PMA-induced protein changes in human K562 cells with the SNORD127 snoRNA gene inactivated (rows 1–349 of 698)

K562 chronic myeloid leukemia cells lacking the SNORD127 snoRNA gene were treated with PMA or left untreated. PMA activates protein kinase C and induces megakaryocyte-like differentiation in K562 cells, accompanied by growth arrest and cell adhesion. This knockout served as a control line in a study of SNORD91A.

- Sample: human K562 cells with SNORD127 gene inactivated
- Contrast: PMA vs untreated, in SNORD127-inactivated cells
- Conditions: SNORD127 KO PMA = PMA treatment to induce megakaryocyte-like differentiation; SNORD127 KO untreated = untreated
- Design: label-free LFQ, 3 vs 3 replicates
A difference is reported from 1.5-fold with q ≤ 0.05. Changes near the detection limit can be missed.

Of 3777 proteins tested, 375 were higher and 323 lower in “SNORD127 KO PMA” than in “SNORD127 KO untreated”.

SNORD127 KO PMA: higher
Spectrin alpha chain, non-erythrocytic 1 (SPTAN1): 18x, 3/3 agree; Protein NipSnap homolog 3A (NIPSNAP3A): 12x, 3/3 agree; Mitochondrial 10-formyltetrahydrofolate dehydrogenase (ALDH1L2): 10x, 3/3 agree; Exocyst complex component 3-like protein 2 (EXOC3L2): 5.8x, 3/3 agree; Keratin, type II cytoskeletal 8 (KRT8): 5.1x, 3/3 agree; Keratin, type I cytoskeletal 18 (KRT18): 5x, 3/3 agree; Keratin, type I cytoskeletal 19 (KRT19): 4.6x, 3/3 agree; Nestin (NES): 4.4x, 3/3 agree; Vimentin (VIM): 4.2x, 3/3 agree; Fatty acid desaturase 3 (FADS3): 4.2x, 3/3 agree; Phosphatidylinositol 3,4,5-trisphosphate 5-phosphatase 2 (INPPL1): 4.2x, 3/3 agree; Acyl-CoA dehydrogenase family member 10 (ACAD10): 4.1x, 3/3 agree; RRM domain-containing protein (M0QYT0): 4.1x, 3/3 agree; Transport and Golgi organization protein 2 homolog (TANGO2): 4x, 3/3 agree; Procathepsin L (CTSL): 3.9x, 3/3 agree; Serine dehydratase-like (SDSL): 3.9x, 3/3 agree; Acyl-coenzyme A synthetase ACSM3, mitochondrial (ACSM3): 3.9x, 3/3 agree; Nostrin (NOSTRIN): 3.8x, 3/3 agree.
UBX domain-containing protein 6 (UBXN6): 3.7x, 3/3 agree; Rho GTPase-activating protein 25 (ARHGAP25): 3.7x, 3/3 agree; Gelsolin (GSN): 3.7x, 3/3 agree; Protein FAM210B, mitochondrial (FAM210B): 3.5x, 3/3 agree; Arf-GAP with Rho-GAP domain, ANK repeat and PH domain-containing protein 3 (ARAP3): 3.4x, 3/3 agree; Macrophage-capping protein (CAPG): 3.3x, 3/3 agree; Gamma-enolase (ENO2): 3.2x, 3/3 agree; Chromodomain-helicase-DNA-binding protein 2 (CHD2): 3.2x, 3/3 agree; Tripeptidyl-peptidase 1 (TPP1): 3.2x, 3/3 agree; 3-ketoacyl-CoA thiolase, mitochondrial (ACAA2): 3.2x, 3/3 agree; Protein kinase C alpha type (PRKCA): 3.2x, 3/3 agree; NADH dehydrogenase [ubiquinone] iron-sulfur protein 5 (NDUFS5): 3.2x, 3/3 agree; Annexin A4 (ANXA4): 3.1x, 3/3 agree; 5'-nucleotidase domain-containing protein 2 (NT5DC2): 3.1x, 3/3 agree; NADH dehydrogenase [ubiquinone] 1 alpha subcomplex subunit 13 (NDUFA13): 3.1x, 3/3 agree; Serpin B9 (SERPINB9): 3.1x, 3/3 agree; Tropomyosin alpha-4 chain (TPM4): 3.1x, 3/3 agree; Putative hydrolase DDAH2 (DDAH2): 3x, 3/3 agree.
SH3 domain-binding glutamic acid-rich-like protein 3 (SH3BGRL3): 2.9x, 3/3 agree; GTP:AMP phosphotransferase AK3, mitochondrial (AK3): 2.9x, 3/3 agree; Phosphatidylinositol 4-kinase type 2-alpha (PI4K2A): 2.9x, 3/3 agree; 6-phosphofructo-2-kinase/fructose-2,6-bisphosphatase 2 (PFKFB2): 2.8x, 3/3 agree; Ribonuclease T2 (RNASET2): 2.8x, 3/3 agree; Cathepsin Z (CTSZ): 2.8x, 3/3 agree; Isocitrate dehydrogenase [NADP], mitochondrial (IDH2): 2.8x, 3/3 agree; Protein S100-A11 (S100A11): 2.8x, 3/3 agree; [F-actin]-monooxygenase MICAL2 (MICAL2): 2.8x, 3/3 agree; Hydroxymethylglutaryl-CoA lyase, mitochondrial (HMGCL): 2.7x, 3/3 agree; Succinate dehydrogenase cytochrome b560 subunit, mitochondrial (SDHC): 2.7x, 3/3 agree; ADP-ribose glycohydrolase MACROD1 (MACROD1): 2.7x, 3/3 agree; Short-chain specific acyl-CoA dehydrogenase, mitochondrial (ACADS): 2.7x, 3/3 agree; Septin-5 (SEPTIN5): 2.7x, 3/3 agree; Consortin (CNST): 2.7x, 3/3 agree; Cathepsin B (CTSB): 2.7x, 3/3 agree; Hippocalcin-like protein 1 (HPCAL1/HPCA): 2.7x, 3/3 agree; Tropomodulin-1 (TMOD1): 2.6x, 3/3 agree.
Very long-chain specific acyl-CoA dehydrogenase, mitochondrial (ACADVL): 2.6x, 3/3 agree; Microtubule-associated protein RP/EB family member 3 (MAPRE3): 2.6x, 3/3 agree; Cytochrome b-c1 complex subunit 8 (UQCRQ): 2.6x, 3/3 agree; Vesicle-trafficking protein SEC22b (SEC22B): 2.6x, 3/3 agree; Acyl-protein thioesterase 2 (LYPLA2): 2.6x, 3/3 agree; Proto-oncogene vav (VAV1): 2.6x, 3/3 agree; C-Maf-inducing protein (CMIP): 2.6x, 3/3 agree; Peroxiredoxin-5, mitochondrial (PRDX5): 2.6x, 3/3 agree; Glycerol-3-phosphate dehydrogenase, mitochondrial (GPD2): 2.6x, 3/3 agree; Nicotinamide/nicotinic acid mononucleotide adenylyltransferase 1 (NMNAT1): 2.6x, 3/3 agree; NADH-ubiquinone oxidoreductase chain 4 (MT-ND4): 2.6x, 3/3 agree; Glycogen phosphorylase, liver form (PYGL): 2.6x, 3/3 agree; Protein spinster homolog 1 (SPNS1): 2.5x, 3/3 agree; Aspartyl/asparaginyl beta-hydroxylase (ASPH): 2.5x, 3/3 agree; Annexin A5 (ANXA5): 2.5x, 3/3 agree; EF-hand domain-containing protein D2 (EFHD2): 2.5x, 3/3 agree; [Pyruvate dehydrogenase (acetyl-transferring)] kinase isozyme 1, mitochondrial (PDK1): 2.5x, 3/3 agree; Epimerase family protein SDR39U1 (SDR39U1): 2.5x, 3/3 agree.
10 kDa heat shock protein, mitochondrial (HSPE1-MOB4): 2.4x, 3/3 agree; NADPH:adrenodoxin oxidoreductase, mitochondrial (FDXR): 2.4x, 3/3 agree; Methylmalonate-semialdehyde/malonate-semialdehyde dehydrogenase [acylating], mitochondrial (ALDH6A1): 2.4x, 3/3 agree; Isocitrate dehydrogenase [NAD] subunit gamma, mitochondrial (IDH3G): 2.4x, 3/3 agree; Long-chain-fatty-acid--CoA ligase 1 (ACSL1): 2.4x, 3/3 agree; Membrane-bound acylglycerophosphatidylinositol O-acyltransferase MBOAT7 (MBOAT7): 2.4x, 3/3 agree; Unconventional myosin-Id (MYO1D): 2.4x, 3/3 agree; Enoyl-[acyl-carrier-protein] reductase, mitochondrial (MECR): 2.4x, 3/3 agree; sn-1-specific diacylglycerol lipase ABHD11 (ABHD11): 2.4x, 2/2 agree; Protein NipSnap homolog 1 (NIPSNAP1): 2.4x, 3/3 agree; Sarcoplasmic/endoplasmic reticulum calcium ATPase 3 (ATP2A3): 2.3x, 3/3 agree; NADH dehydrogenase [ubiquinone] 1 alpha subcomplex subunit 7 (NDUFA7): 2.3x, 3/3 agree; Ras-related protein Rab-5B (RAB5B): 2.3x, 3/3 agree; Thioredoxin reductase 2, mitochondrial (TXNRD2): 2.3x, 3/3 agree; PDZ and LIM domain protein 4 (PDLIM4): 2.3x, 3/3 agree; Tubulin beta-3 chain (TUBB3): 2.3x, 3/3 agree; Endoplasmic reticulum-Golgi intermediate compartment protein 3 (ERGIC3): 2.3x, 3/3 agree; Ras-related protein Rab-8B (RAB8B): 2.3x, 3/3 agree.
Myosin-9 (MYH9): 2.3x, 3/3 agree; Oxygen-dependent coproporphyrinogen-III oxidase, mitochondrial (CPOX): 2.3x, 3/3 agree; Trafficking protein particle complex subunit 6B (TRAPPC6B): 2.3x, 3/3 agree; Zinc finger protein 316 (ZNF316): 2.3x, 3/3 agree; NADH-ubiquinone oxidoreductase chain 5 (MT-ND5): 2.3x, 3/3 agree; Cytochrome c (CYCS): 2.3x, 3/3 agree; Acid ceramidase (ASAH1): 2.3x, 3/3 agree; Carboxypeptidase D (CPD): 2.3x, 3/3 agree; SPATS2-like protein (SPATS2L): 2.2x, 3/3 agree; Protein transport protein Sec24D (SEC24D): 2.2x, 3/3 agree; Lactadherin (MFGE8): 2.2x, 3/3 agree; NADH dehydrogenase [ubiquinone] 1 alpha subcomplex subunit 10, mitochondrial (NDUFA10): 2.2x, 3/3 agree; Protein NipSnap homolog 2 (NIPSNAP2): 2.2x, 3/3 agree; AMP deaminase 3 (AMPD3): 2.2x, 3/3 agree; Bifunctional epoxide hydrolase 2 (EPHX2): 2.2x, 3/3 agree; Cystathionine gamma-lyase (CTH): 2.2x, 3/3 agree; NADH dehydrogenase [ubiquinone] flavoprotein 2, mitochondrial (NDUFV2): 2.2x, 3/3 agree; Enoyl-CoA delta isomerase 1, mitochondrial (ECI1): 2.2x, 3/3 agree.
SPRY domain-containing protein 4 (SPRYD4): 2.2x, 3/3 agree; Vacuolar protein sorting-associated protein 41 homolog (VPS41): 2.1x, 3/3 agree; Stomatin (STOM): 2.1x, 3/3 agree; Prelamin-A/C (LMNA): 2.1x, 3/3 agree; Inositol polyphosphate 1-phosphatase (INPP1): 2.1x, 3/3 agree; Protein NDRG2 (NDRG2): 2.1x, 3/3 agree; Copper chaperone for superoxide dismutase (CCS): 2.1x, 3/3 agree; Adapter SH3BGRL (SH3BGRL): 2.1x, 3/3 agree; NADH dehydrogenase [ubiquinone] iron-sulfur protein 7, mitochondrial (NDUFS7): 2.1x, 3/3 agree; Histone H1.10 (H1-10): 2.1x, 3/3 agree; Glutathione S-transferase omega-1 (GSTO1): 2.1x, 3/3 agree; ATP-binding cassette sub-family C member 4 (ABCC4): 2.1x, 3/3 agree; Lysosomal alpha-mannosidase (MAN2B1): 2.1x, 3/3 agree; NADH dehydrogenase [ubiquinone] 1 alpha subcomplex subunit 12 (NDUFA12): 2.1x, 3/3 agree; Malonate--CoA ligase ACSF3, mitochondrial (ACSF3): 2.1x, 3/3 agree; Inorganic pyrophosphatase 2, mitochondrial (PPA2): 2.1x, 3/3 agree; UDP-glucose 6-dehydrogenase (UGDH): 2.1x, 3/3 agree; Cysteine and glycine-rich protein 1 (CSRP1): 2.1x, 3/3 agree.
Fructosamine-3-kinase (FN3K): 2.1x, 3/3 agree; Large ribosomal subunit protein bL21m (MRPL21): 2.1x, 3/3 agree; Glycogen phosphorylase, brain form (PYGB): 2.1x, 3/3 agree; Vacuolar protein sorting-associated protein 33A (VPS33A): 2.1x, 3/3 agree; Mitochondrial 2-oxoglutarate/malate carrier protein (SLC25A11): 2x, 3/3 agree; Galectin-1 (LGALS1): 2x, 3/3 agree; NADH dehydrogenase [ubiquinone] 1 alpha subcomplex subunit 11 (NDUFA11): 2x, 3/3 agree; Melanoma-associated antigen D2 (MAGED2): 2x, 3/3 agree; Palmitoyl-protein thioesterase ABHD10, mitochondrial (ABHD10): 2x, 3/3 agree; Carnitine O-palmitoyltransferase 2, mitochondrial (CPT2): 2x, 3/3 agree; Lysosome-associated membrane glycoprotein 2 (LAMP2): 2x, 3/3 agree; Methyl-CpG-binding protein 2 (MECP2): 2x, 3/3 agree; Paxillin (PXN): 2x, 3/3 agree; Vinculin (VCL): 2x, 3/3 agree; ADP-ribosylation factor-like protein 8B (ARL8B): 2x, 3/3 agree; Glutamine amidotransferase-like class 1 domain-containing protein 3, mitochondrial (GATD3): 2x, 3/3 agree; IST1 homolog (IST1): 2x, 3/3 agree; Unconventional myosin-Ic (MYO1C): 2x, 3/3 agree.
Filamin-C (FLNC): 2x, 3/3 agree; EH domain-containing protein 2 (EHD2): 2x, 3/3 agree; Early endosome antigen 1 (EEA1): 2x, 3/3 agree; Succinate dehydrogenase [ubiquinone] iron-sulfur subunit, mitochondrial (SDHB): 2x, 3/3 agree; Lipoamide acyltransferase component of branched-chain alpha-keto acid dehydrogenase complex, mitochondrial (DBT): 2x, 3/3 agree; Rho GTPase-activating protein 6 (ARHGAP6): 2x, 3/3 agree; NADH-ubiquinone oxidoreductase chain 1 (MT-ND1): 2x, 3/3 agree; Calumenin (CALU): 2x, 3/3 agree; Myosin-14 (MYH14): 2x, 3/3 agree; NADH dehydrogenase [ubiquinone] 1 beta subcomplex subunit 8, mitochondrial (NDUFB8): 2x, 3/3 agree; Tight junction protein 2 (TJP2): 2x, 3/3 agree; MICOS complex subunit MIC27 (APOOL): 2x, 3/3 agree; Aldo-keto reductase family 1 member A1 (AKR1A1): 2x, 3/3 agree; NADH dehydrogenase [ubiquinone] 1 alpha subcomplex subunit 8 (NDUFA8): 2x, 3/3 agree; Inactive hydroxysteroid dehydrogenase-like protein 1 (HSDL1): 2x, 3/3 agree; Testin (TES): 2x, 3/3 agree; Protein Niban 2 (NIBAN2): 1.9x, 3/3 agree; 2,4-dienoyl-CoA reductase [(3E)-enoyl-CoA-producing], mitochondrial (DECR1): 1.9x, 3/3 agree.
Heterochromatin protein 1-binding protein 3 (HP1BP3): 1.9x, 3/3 agree; Zyxin (ZYX): 1.9x, 3/3 agree; Vitamin K-dependent protein S (PROS1): 1.9x, 2/2 agree; L-2-hydroxyglutarate dehydrogenase, mitochondrial (L2HGDH): 1.9x, 3/3 agree; Dipeptidyl peptidase 2 (DPP7): 1.9x, 3/3 agree; Nuclear prelamin A recognition factor (NARF): 1.9x, 3/3 agree; Cytochrome b-c1 complex subunit 1, mitochondrial (UQCRC1): 1.9x, 3/3 agree; Reticulon-4 (RTN4): 1.9x, 3/3 agree; Serine/threonine-protein phosphatase CPPED1 (CPPED1): 1.9x, 3/3 agree; Retinol dehydrogenase 10 (RDH10): 1.9x, 3/3 agree; Aldehyde dehydrogenase, mitochondrial (ALDH2): 1.9x, 3/3 agree; Kinesin light chain 4 (KLC4): 1.9x, 3/3 agree; Endophilin-B1 (SH3GLB1): 1.9x, 3/3 agree.

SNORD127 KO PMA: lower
Transforming acidic coiled-coil-containing protein 3 (TACC3): 9.5x, 3/3 agree; Glutamine synthetase (GLUL): 6.9x, 3/3 agree; Kinesin-like protein KIF11 (KIF11): 5x, 3/3 agree; Importin subunit alpha-1 (KPNA2): 3.9x, 3/3 agree; Transferrin receptor protein 1 (TFRC): 3.7x, 3/3 agree; Lymphokine-activated killer T-cell-originated protein kinase (PBK): 3.6x, 3/3 agree; Serine/threonine-protein kinase PLK1 (PLK1): 3.3x, 3/3 agree; RNA-binding protein NOB1 (NOB1): 3.2x, 3/3 agree; Carbonic anhydrase 1 (CA1): 3.1x, 3/3 agree; Gem-associated protein 5 (GEMIN5): 3x, 3/3 agree; Protein LTV1 homolog (LTV1): 3x, 3/3 agree; Hydroxymethylglutaryl-CoA synthase, cytoplasmic (HMGCS1): 2.9x, 3/3 agree; Kelch-like ECH-associated protein 1 (KEAP1): 2.9x, 2/2 agree; Pyruvate kinase PKLR (PKLR): 2.9x, 3/3 agree; Scavenger receptor class B member 1 (SCARB1): 2.9x, 3/3 agree; Serine/threonine-protein kinase RIO2 (RIOK2): 2.9x, 3/3 agree; Spectrin beta chain, erythrocytic (SPTB): 2.9x, 3/3 agree; Disks large-associated protein 5 (DLGAP5): 2.7x, 3/3 agree; Serine/threonine-protein kinase RIO1 (RIOK1): 2.7x, 2/2 agree; Sperm-associated antigen 5 (SPAG5): 2.7x, 3/3 agree; Rac GTPase-activating protein 1 (RACGAP1): 2.7x, 2/2 agree; Proliferation marker protein Ki-67 (MKI67): 2.6x, 3/3 agree; Ubiquitin-associated protein 2 (UBAP2): 2.6x, 3/3 agree; Kinetochore protein NDC80 homolog (NDC80): 2.6x, 3/3 agree; Rab proteins geranylgeranyltransferase component A 2 (CHML): 2.6x, 3/3 agree; Kinesin-like protein KIF21A (KIF21A): 2.5x, 2/2 agree.
Chromosome-associated kinesin KIF4A (KIF4A): 2.5x, 3/3 agree; Na(+)/H(+) exchange regulatory cofactor NHE-RF1 (NHERF1): 2.5x, 3/3 agree; Thymidylate synthase (TYMS): 2.5x, 3/3 agree; Thioredoxin domain-containing protein 9 (TXNDC9): 2.5x, 3/3 agree; Telomere-associated protein RIF1 (RIF1): 2.4x, 3/3 agree; Kinesin-like protein KIF14 (KIF14): 2.4x, 3/3 agree; Cold shock domain-containing protein E1 (CSDE1): 2.4x, 3/3 agree; Fatty acid synthase (FASN): 2.4x, 3/3 agree; Spectrin alpha chain, erythrocytic 1 (SPTA1): 2.4x, 3/3 agree; Mitotic checkpoint serine/threonine-protein kinase BUB1 beta (BUB1B): 2.4x, 3/3 agree; Acetyl-CoA carboxylase 1 (ACACA): 2.4x, 3/3 agree; Cytoskeleton-associated protein 2 (CKAP2): 2.4x, 2/2 agree; Protein zwilch homolog (ZWILCH): 2.4x, 3/3 agree; Kinesin-like protein KIF2C (KIF2C): 2.4x, 3/3 agree; Alkyldihydroxyacetonephosphate synthase, peroxisomal (AGPS): 2.3x, 3/3 agree; Y-box-binding protein 3 (YBX3): 2.3x, 3/3 agree; RNA ligase 1 (RLIG1): 2.3x, 2/2 agree; Fanconi anemia group I protein (FANCI): 2.3x, 3/3 agree; Ribonucleoside-diphosphate reductase large subunit (RRM1): 2.3x, 3/3 agree; 18S rRNA (guanine-N(7))-methyltransferase (BUD23): 2.3x, 3/3 agree; UPF0690 protein C1orf52 (C1orf52): 2.2x, 2/2 agree; Dual specificity protein kinase TTK (TTK): 2.2x, 2/2 agree; Adenylosuccinate synthetase isozyme 2 (ADSS2): 2.2x, 3/3 agree; Sodium-coupled neutral amino acid transporter 5 (SLC38A5): 2.2x, 2/2 agree; (E3-independent) E2 ubiquitin-conjugating enzyme (UBE2O): 2.2x, 3/3 agree; Lipolysis-stimulated lipoprotein receptor (LSR): 2.2x, 2/2 agree.
Putative lipid scramblase CLPTM1 (CLPTM1): 2.2x, 3/3 agree; Cyclin-dependent kinase 1 (CDK1): 2.2x, 3/3 agree; FMR1-interacting protein NUFIP2 (NUFIP2): 2.2x, 3/3 agree; Gem-associated protein 4 (GEMIN4): 2.2x, 3/3 agree; Thioredoxin-related transmembrane protein 2 (TMX2): 2.2x, 3/3 agree; Amidophosphoribosyltransferase (PPAT): 2.2x, 3/3 agree; DNA topoisomerase 2-alpha (TOP2A): 2.1x, 3/3 agree; Delta(24)-sterol reductase (DHCR24): 2.1x, 3/3 agree; Chromatin assembly factor 1 subunit B (CHAF1B): 2.1x, 3/3 agree; Eukaryotic translation initiation factor 4B (EIF4B): 2.1x, 3/3 agree; Sterol O-acyltransferase 1 (SOAT1): 2.1x, 2/2 agree; UDP-N-acetylhexosamine pyrophosphorylase (UAP1): 2.1x, 3/3 agree; RNA-binding protein PNO1 (PNO1): 2.1x, 3/3 agree; Bromodomain adjacent to zinc finger domain protein 1A (BAZ1A): 2.1x, 3/3 agree; Methionine aminopeptidase 2 (METAP2): 2.1x, 3/3 agree; Jupiter microtubule associated homolog 1 (JPT1): 2x, 3/3 agree; DNA ligase 1 (LIG1): 2x, 3/3 agree; Tyrosine-protein kinase Lyn (LYN): 2x, 3/3 agree; Cell division control protein 45 homolog (CDC45): 2x, 3/3 agree; SRSF protein kinase 1 (SRPK1): 2x, 3/3 agree; RRP15-like protein (RRP15): 2x, 3/3 agree; Serine/threonine-protein kinase Chk1 (CHEK1): 2x, 3/3 agree; Clustered mitochondria protein homolog (CLUH): 2x, 3/3 agree; ATP-binding cassette sub-family F member 2 (ABCF2): 2x, 3/3 agree; Probable ATP-dependent RNA helicase DHX37 (DHX37): 2x, 3/3 agree; dCTP pyrophosphatase 1 (DCTPP1): 2x, 3/3 agree.
Hexokinase-2 (HK2): 2x, 3/3 agree; Kinesin-like protein KIF23 (KIF23): 2x, 3/3 agree; Protein FRG1 (FRG1): 2x, 3/3 agree; GTP-binding protein Rheb (RHEB): 2x, 3/3 agree; Proliferating cell nuclear antigen (PCNA): 2x, 3/3 agree; Caprin-1 (CAPRIN1): 2x, 3/3 agree; Probable ATP-dependent RNA helicase DDX20 (DDX20): 2x, 3/3 agree; Carnitine O-palmitoyltransferase 1, liver isoform (CPT1A): 2x, 2/2 agree; Ubiquitin carboxyl-terminal hydrolase 3 (USP3): 2x, 3/3 agree; WD repeat and HMG-box DNA-binding protein 1 (WDHD1): 2x, 3/3 agree; Probable ATP-dependent RNA helicase DDX47 (DDX47): 2x, 3/3 agree; Condensin complex subunit 3 (NCAPG): 1.9x, 3/3 agree; Leukosialin (SPN): 1.9x, 3/3 agree; Deoxyuridine 5'-triphosphate nucleotidohydrolase, mitochondrial (DUT): 1.9x, 3/3 agree; RNA-binding protein 3 (RBM3): 1.9x, 3/3 agree; Importin-4 (IPO4): 1.9x, 3/3 agree; Acyl-CoA (8-3)-desaturase (FADS1): 1.9x, 3/3 agree; Gamma-aminobutyric acid receptor-associated protein-like 2 (GABARAPL2): 1.9x, 3/3 agree; tRNA (guanine(6)-N(2))-methyltransferase THUMP3 (THUMPD3): 1.9x, 3/3 agree; Eukaryotic translation initiation factor 3 subunit B (EIF3B): 1.9x, 3/3 agree; Condensin complex subunit 2 (NCAPH): 1.9x, 3/3 agree; Glutamate-rich WD repeat-containing protein 1 (GRWD1): 1.9x, 3/3 agree; Protein misato homolog 1 (MSTO1): 1.9x, 2/2 agree; E3 ubiquitin-protein ligase RNF114 (RNF114): 1.9x, 3/3 agree; RING-type E3 ubiquitin-protein ligase PPIL2 (PPIL2): 1.9x, 3/3 agree; mRNA turnover protein 4 homolog (MRTO4): 1.9x, 3/3 agree.
Ethanolamine-phosphate cytidylyltransferase (PCYT2): 1.9x, 3/3 agree; Eukaryotic translation initiation factor 3 subunit G (EIF3G): 1.9x, 3/3 agree; 1-phosphatidylinositol 4,5-bisphosphate phosphodiesterase gamma-1 (PLCG1): 1.9x, 3/3 agree; Nucleolar RNA helicase 2 (DDX21): 1.9x, 3/3 agree; ATP-dependent DNA/RNA helicase DHX36 (DHX36): 1.9x, 3/3 agree; Inorganic pyrophosphatase (PPA1): 1.8x, 3/3 agree; Lipid droplet-regulating VLDL assembly factor AUP1 (AUP1): 1.8x, 3/3 agree; Condensin complex subunit 1 (NCAPD2): 1.8x, 3/3 agree; Cysteine and histidine-rich domain-containing protein 1 (CHORDC1): 1.8x, 3/3 agree; Probable ATP-dependent RNA helicase DDX10 (DDX10): 1.8x, 3/3 agree; Multifunctional protein CAD (CAD): 1.8x, 3/3 agree; Heat shock protein 105 kDa (HSPH1): 1.8x, 3/3 agree; Oxysterol-binding protein-related protein 3 (OSBPL3): 1.8x, 3/3 agree; Bystin (BYSL): 1.8x, 3/3 agree; Uridine 5'-monophosphate synthase (UMPS): 1.8x, 3/3 agree; Catalase (CAT): 1.8x, 3/3 agree; Ornithine aminotransferase, mitochondrial (OAT): 1.8x, 3/3 agree; Integrator complex assembly factor BRAT1 (BRAT1): 1.8x, 3/3 agree; Zinc phosphodiesterase ELAC protein 2 (ELAC2): 1.8x, 3/3 agree; Mitogen-activated protein kinase kinase kinase 4 (MAP3K4): 1.8x, 3/3 agree; DNA (cytosine-5)-methyltransferase 1 (DNMT1): 1.8x, 3/3 agree; Eukaryotic elongation factor 2 kinase (EEF2K): 1.8x, 3/3 agree; E3 ubiquitin-protein ligase UHRF1 (UHRF1): 1.8x, 3/3 agree; Uridine-cytidine kinase 2 (UCK2): 1.8x, 3/3 agree; YTH domain-containing family protein 2 (YTHDF2): 1.8x, 3/3 agree; Methylosome subunit pICln (CLNS1A): 1.8x, 3/3 agree.
Ubiquitin carboxyl-terminal hydrolase 10 (USP10): 1.8x, 3/3 agree; CTP synthase 1 (CTPS1): 1.8x, 3/3 agree; Protein AAR2 homolog (AAR2): 1.8x, 3/3 agree; Protein strawberry notch homolog 1 (SBNO1): 1.8x, 3/3 agree; WD repeat-containing protein 48 (WDR48): 1.8x, 3/3 agree; tRNA N(3)-cytidine methyltransferase METTL2B (METTL2B): 1.8x, 3/3 agree; Protein arginine N-methyltransferase 3 (PRMT3): 1.8x, 3/3 agree; Structural maintenance of chromosomes protein 2 (SMC2): 1.8x, 3/3 agree; H/ACA ribonucleoprotein complex non-core subunit NAF1 (NAF1): 1.8x, 2/2 agree; DNA polymerase delta subunit 2 (POLD2): 1.8x, 3/3 agree; Inosine-5'-monophosphate dehydrogenase 2 (IMPDH2): 1.8x, 3/3 agree; ESF1 homolog (ESF1): 1.8x, 3/3 agree; Thyroid receptor-interacting protein 6 (TRIP6): 1.8x, 3/3 agree; U3 small nucleolar RNA-associated protein 25 homolog (UTP25): 1.7x, 3/3 agree; Bifunctional phosphoribosylaminoimidazole carboxylase/phosphoribosylaminoimidazole succinocarboxamide synthetase (PAICS): 1.7x, 3/3 agree; T-complex protein 1 subunit theta (CCT8): 1.7x, 3/3 agree; Nucleolar GTP-binding protein 2 (GNL2): 1.7x, 3/3 agree; RING finger protein 214 (RNF214): 1.7x, 3/3 agree; Putative ribosomal protein eL39-like 5 (RPL39P5/RPL39): 1.7x, 3/3 agree; DNA polymerase alpha subunit B (POLA2): 1.7x, 3/3 agree; Pre-rRNA-processing protein TSR1 homolog (TSR1): 1.7x, 3/3 agree; tRNA (guanine-N(7)-)-methyltransferase non-catalytic subunit WDR4 (WDR4): 1.7x, 3/3 agree; Muskelin (MKLN1): 1.7x, 3/3 agree; Prostaglandin E synthase 3 (PTGES3): 1.7x, 3/3 agree; La-related protein 4 (LARP4): 1.7x, 3/3 agree; Calponin-2 (CNN2): 1.7x, 3/3 agree.
Nardilysin (NRDC): 1.7x, 3/3 agree; Translation initiation factor eIF2 assembly protein (CDC123): 1.7x, 3/3 agree; Anaphase-promoting complex subunit 7 (ANAPC7): 1.7x, 3/3 agree; Tetratricopeptide repeat protein 27 (TTC27): 1.7x, 3/3 agree; DnaJ homolog subfamily A member 1 (DNAJA1): 1.7x, 3/3 agree; Nucleoplasmin-3 (NPM3): 1.7x, 3/3 agree; Eukaryotic translation initiation factor 3 subunit D (EIF3D): 1.7x, 3/3 agree; Kinetochore-associated protein 1 (KNTC1): 1.7x, 3/3 agree; Eukaryotic translation initiation factor 3 subunit I (EIF3I): 1.7x, 3/3 agree; Adenosylhomocysteinase (AHCY): 1.7x, 3/3 agree; Gamma-adducin (ADD3): 1.7x, 3/3 agree; Cell division cycle protein 27 homolog (CDC27): 1.7x, 3/3 agree; S-adenosylmethionine synthase isoform type-2 (MAT2A): 1.7x, 3/3 agree; Ras GTPase-activating protein-binding protein 1 (G3BP1): 1.7x, 3/3 agree; Glutaminase kidney isoform, mitochondrial (GLS): 1.7x, 3/3 agree; Protein SDA1 homolog (SDAD1): 1.7x, 3/3 agree; WD repeat-containing protein 70 (WDR70): 1.7x, 3/3 agree; Inner centromere protein (INCENP): 1.7x, 3/3 agree.

PMA lowered proteins of mitosis and proliferation (PLK1, KIF11, MKI67, NDC80, TPX2) and erythroid proteins such as erythrocytic spectrin beta, carbonic anhydrase 1, PKLR and the transferrin receptor. It raised vimentin, gelsolin, keratins 8, 18 and 19, nestin and protein kinase C alpha, consistent with a switch away from the erythroid program toward an adherent, megakaryocyte-like state.